VIT_04s0210g00220, Ubiquitin-like domain-containing protein in Vitis vinifera

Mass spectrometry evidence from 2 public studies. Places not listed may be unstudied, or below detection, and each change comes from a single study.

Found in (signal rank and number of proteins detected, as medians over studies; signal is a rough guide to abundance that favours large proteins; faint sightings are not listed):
  leaf petiole (Vitis vinifera with Grapevine red blotch virus)	no. 1200 of 4000 (1 study)
  berry mesocarp	no. 740 of 1400 (1 study)
  leaf petiole	no. 1600 of 3900 (1 study)